# Ugt49B1, UDP-glucuronosyltransferase in Drosophila melanogaster [Q9W2J4]

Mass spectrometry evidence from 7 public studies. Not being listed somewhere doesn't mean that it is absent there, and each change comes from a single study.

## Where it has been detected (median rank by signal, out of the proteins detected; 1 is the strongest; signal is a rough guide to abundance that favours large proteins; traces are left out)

* whole body: #640 of 4300 (2 studies, 600 to 680)
* larva: #900 of 5100 (2 studies, 550 to 1200)
* head: #940 of 5100 (2 studies, 570 to 1300)
* prepupa: #1200 of 6900 (1 study)
* flight muscle: #1300 of 2200 (1 study)

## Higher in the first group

* fat body of third instar Drosophila melanogaster larvae | POLγ exonuclease-deficient mtDNA mutator vs tamas wild-type control | 4.3-fold (n=4)
* whole third instar Drosophila melanogaster larvae | POLγ exonuclease-deficient mtDNA mutator vs tamas wild-type control | 3.5-fold (n=4)
* whole third instar Drosophila melanogaster larvae | heterozygous dilp1 mutation vs mtDNA mutator alone | 1.7-fold (n=4)
* whole third instar Drosophila melanogaster larvae | heterozygous tim14 mutation vs mtDNA mutator alone | 1.7-fold (n=4)

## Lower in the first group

* dissected guts of adult female Drosophila melanogaster | P. entomophila infection (16 h) vs uninfected | 2.4-fold (n=5)